## Sus scrofa A0A5G2R996, KASH domain-containing protein

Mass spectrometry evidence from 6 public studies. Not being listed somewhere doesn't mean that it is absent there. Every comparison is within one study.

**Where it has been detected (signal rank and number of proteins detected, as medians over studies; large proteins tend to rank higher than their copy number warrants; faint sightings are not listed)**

• caudate nucleus | #1200 of 5100 (1 study)
• granulosa cells | #920 of 3100 (1 study)
• cerebral cortex | #1100 of 4600 (1 study)
• skeletal muscle | #930 of 3000 (1 study)
• lung | #590 of 920 (1 study)
• endometrium | #2700 of 5100 (1 study)
• lung | #3100 of 6100 (1 study)